I79_005005 Proliferating cell nuclear antigen, Cricetulus griseus

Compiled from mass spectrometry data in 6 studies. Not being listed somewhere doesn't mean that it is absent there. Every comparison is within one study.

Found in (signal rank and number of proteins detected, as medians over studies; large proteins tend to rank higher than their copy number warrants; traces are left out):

CHO-K1 cells — #180 of 3700 (4 studies, 59 to 540)
CHO-K1GS cells — #430 of 4700 (1 study)

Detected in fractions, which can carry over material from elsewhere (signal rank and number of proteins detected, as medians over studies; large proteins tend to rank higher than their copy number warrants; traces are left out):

CHO cells, subcellular fractions pooled — #520 of 4600 (1 study)
CHO cells, culture medium — #350 of 1400 (1 study)

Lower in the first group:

CHO-K1 cells from 2 L bioreactor fed-batch cultivations; day 7 vs day 3 of fed-batch cultivation: 1.5-fold (n=3)
non-antibody-producing CHO-K1GS cells grown in shake-flask culture; stationary phase (168 h) vs exponential growth phase (96 h): 1.8-fold (n=4)